Danio rerio Protein IWS1 homolog isoform X1 (iws1)

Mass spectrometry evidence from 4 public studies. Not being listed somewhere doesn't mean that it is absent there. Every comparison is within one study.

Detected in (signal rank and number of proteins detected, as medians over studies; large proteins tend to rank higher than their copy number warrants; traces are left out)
  PAC2 cells	no. 1900 of 6400 (1 study)
  embryo	no. 2600 of 7700 (1 study)
  larva	no. 2900 of 6000 (1 study)
  liver	no. 3500 of 5200 (1 study)